## 14-3-3-like protein GF14 omega (GRF2) in Arabidopsis thaliana [Q01525]

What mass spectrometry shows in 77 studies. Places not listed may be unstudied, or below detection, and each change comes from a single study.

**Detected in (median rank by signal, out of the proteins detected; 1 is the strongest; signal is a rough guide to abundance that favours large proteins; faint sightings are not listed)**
seedling (Arabidopsis thaliana with Actinacidiphila bryophytorum)  rank 110 of 2400 (1 study)
seedling (Arabidopsis thaliana with Actinacidiphila cocklensis)  rank 110 of 2400 (1 study)
root  rank 310 of 4800 (7 studies, 200 to 1800)
cultured cells  rank 280 of 3500 (3 studies, 220 to 600)
dry seed  rank 270 of 2800 (1 study)
seedling  rank 400 of 3800 (19 studies, middle half 180 to 620)
whole plant  rank 460 of 4600 (5 studies, 300 to 650)
cell suspension culture  rank 470 of 4800 (1 study)
seed  rank 290 of 1400 (3 studies, 260 to 340)
shoot  rank 530 of 4400 (5 studies, 340 to 2100)
mature pollen  rank 640 of 3700 (1 study)
rosette  rank 620 of 3100 (4 studies, 330 to 1900)
leaf  rank 560 of 2500 (15 studies, middle half 450 to 680)
leaf epidermis  rank 780 of 3700 (1 study)
leaf epidermis (Arabidopsis thaliana with Fusarium graminearum)  rank 820 of 3600 (1 study)
embryo  rank 1100 of 1900 (1 study)

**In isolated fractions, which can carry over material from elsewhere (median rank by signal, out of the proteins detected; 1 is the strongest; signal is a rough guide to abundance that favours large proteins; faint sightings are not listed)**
hypocotyl, membranes  rank 13 of 910 (1 study)
hypocotyl, cytosol  rank 60 of 2900 (1 study)
cell suspension culture, soluble fraction  rank 250 of 6000 (1 study)
inflorescence, nuclei-enriched extract  rank 190 of 3200 (1 study)
leaf, Golgi apparatus  rank 130 of 730 (1 study)
leaf, ammonium sulfate fraction  rank 200 of 1300 (1 study)
chloroplasts  rank 360 of 3700 (1 study)
leaf, membranes  rank 310 of 2600 (1 study)
leaf, apoplastic fluid  rank 300 of 1300 (1 study)
seed, monosomes  rank 770 of 6300 (1 study)
root, plasma membrane  rank 740 of 4800 (1 study)
cotyledon, soluble fraction  rank 480 of 1800 (1 study)
leaf, thylakoid membranes  rank 540 of 2000 (1 study)
seed, polysomes  rank 990 of 5300 (1 study)
cultured cells, clathrin-coated vesicles  rank 980 of 3400 (1 study)

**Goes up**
Cvi-0 vs Col-0, imbibed seeds, polysomal fraction, in seeds of Arabidopsis thaliana accession Cvi-0 vs seeds of Arabidopsis thaliana accession Col-0: 2.2x (n=3)
carbon starvation vs control with carbon, in atg7 knockout, in Arabidopsis thaliana plants: 1.5x (n=4)

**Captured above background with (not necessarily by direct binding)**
YFP-PAD4 pull-down vs YFP alone, in GFP-trap pull-downs from rosette leaves of Arabidopsis thaliana 6 h after Pf0-1 avrRps4 infiltration: quantified only in PAD4 WT (n=4)
SAG101-YFP pull-down vs YFP alone, in GFP-trap pull-downs from rosette leaves of Arabidopsis thaliana 6 h after Pf0-1 avrRps4 infiltration: quantified only in SAG101 WT (n=4)
GFP-FREE1 pull-down vs GFP alone, in anti-GFP pull-downs from Arabidopsis thaliana seedlings: quantified only in GFP-FREE1 (n=3)
SWP73B-YFP pull-down vs YFP-only control, in anti-GFP pull-downs from three-week-old Arabidopsis thaliana plants: 2x (n=6)
3HA-mCherry-FD pull-down vs control pull-down, in anti-HA pull-downs of nuclear extracts from Arabidopsis thaliana seedlings: 11x (n=3)
CHR4 pull-down vs YFP alone, in GFP-trap pull-downs from nuclei of Arabidopsis thaliana shoot tissue: quantified only in CHR4 bait (n=3)

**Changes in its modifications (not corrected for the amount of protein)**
K253 ubiquitination (K-ε-GG) (Q01525): dexamethasone (10 µM, 6 h, VND7 induction) vs mock, in VND7-VP16-GR line, in 10-day-old Arabidopsis thaliana seedlings: 1.8x higher (n=4)